== Rattus norvegicus Ragulator complex protein LAMTOR4 (Lamtor4) [D4AD29] ==

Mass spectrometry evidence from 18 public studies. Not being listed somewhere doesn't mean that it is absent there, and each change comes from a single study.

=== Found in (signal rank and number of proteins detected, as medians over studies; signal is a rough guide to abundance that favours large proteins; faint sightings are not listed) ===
* kidney tubules [no. 860 of 5900 (1 study)]
* atrial cardiomyocytes [no. 920 of 4400 (1 study)]
* bone marrow mesenchymal stromal cells [no. 1200 of 7300 (1 study)]
* glomerulus [no. 1400 of 6200 (1 study)]
* submandibular gland [no. 1600 of 4700 (1 study)]
* hippocampus [no. 2300 of 6400 (2 studies, 1600 to 3000)]
* left ventricle [no. 2300 of 5400 (1 study)]
* cardiomyocytes [no. 2000 of 4000 (1 study)]
* heart left ventricle [no. 2100 of 3900 (1 study)]
* right atrium [no. 2700 of 5700 (1 study)]
* cultured neuronal cells [no. 2800 of 6300 (1 study)]
* right ventricle [no. 2700 of 5300 (1 study)]
* liver [no. 2400 of 4100 (3 studies, 2100 to 3000)]
* left atrium [no. 3000 of 5600 (1 study)]
* trigeminal ganglion [no. 2900 of 4800 (1 study)]
* spinal cord [no. 3600 of 6700 (2 studies)]
* INS-1E cells [no. 4700 of 10000 (1 study)]

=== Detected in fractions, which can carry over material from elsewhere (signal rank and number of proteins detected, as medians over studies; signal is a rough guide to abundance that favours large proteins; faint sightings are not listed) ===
* INS-1E cells, nucleus [no. 2500 of 9300 (1 study)]

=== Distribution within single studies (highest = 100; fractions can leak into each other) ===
* fractions of INS-1E cells: nucleus 100, whole 39, membranes 25, cytoplasm 10

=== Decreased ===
* membrane-enriched fraction of rat L6 myoblast cell line differentiated into myotubes; 7-day myotubes vs undifferentiated myoblasts: 1.3-fold (n=3)

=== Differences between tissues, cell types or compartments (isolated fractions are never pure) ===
* Rattus norvegicus INS-1E cells; cytoplasm vs total lysate: 4.4-fold lower (n=3)
* Rattus norvegicus INS-1E cells; membrane fraction vs total lysate: 1.6-fold lower (n=3)
* Rattus norvegicus INS-1E cells; nucleus vs total lysate: 2.4-fold higher (n=3)